Title: NADH dehydrogenase [ubiquinone] 1 beta subcomplex subunit 7 (NDUFB7), Bos taurus

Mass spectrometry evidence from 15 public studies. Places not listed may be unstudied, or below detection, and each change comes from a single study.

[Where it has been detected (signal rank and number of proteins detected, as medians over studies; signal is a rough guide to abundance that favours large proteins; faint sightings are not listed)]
soft palate epithelial cells (Bos taurus with Foot-and-mouth disease virus): no. 480 of 2400 (1 study)
sperm: no. 490 of 1700 (3 studies, 450 to 510)
kidney: no. 880 of 5200 (1 study)
granulosa cells: no. 1000 of 4100 (1 study)
myoblasts: no. 1200 of 4800 (1 study)
cerebral cortex: no. 670 of 1200 (1 study)
skeletal muscle: no. 600 of 940 (1 study)
rumen epithelium: no. 1400 of 3000 (1 study)
arcuate nucleus: no. 1900 of 4300 (1 study)
blastocyst: no. 1400 of 2300 (1 study)
testis: no. 2300 of 4400 (1 study)
anterior pituitary: no. 2500 of 3800 (1 study)

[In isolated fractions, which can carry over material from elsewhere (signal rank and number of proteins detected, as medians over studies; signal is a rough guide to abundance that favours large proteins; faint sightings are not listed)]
heart, mitochondria: no. 75 of 3500 (1 study)